**BP1535 Thiamine-pyrophosphate-requiring enzyme in Bordetella pertussis**

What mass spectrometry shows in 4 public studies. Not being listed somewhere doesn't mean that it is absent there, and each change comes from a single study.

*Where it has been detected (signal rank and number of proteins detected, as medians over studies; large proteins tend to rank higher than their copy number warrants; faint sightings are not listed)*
- cultured cells | #620 of 1500 (4 studies, 400 to 720)

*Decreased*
- hfq deletion vs wild type, both in iron-replete medium [Bordetella pertussis Tohama I cultured in Steiner-Scholte medium]: 1.7-fold (n=4)
- iron-depleted vs iron-replete medium, wild type [Bordetella pertussis Tohama I cultured in Steiner-Scholte medium]: 3-fold (n=4)
- iron-depleted vs iron-replete medium, hfq mutant [Bordetella pertussis Tohama I cultured in Steiner-Scholte medium]: 1.6-fold (n=4)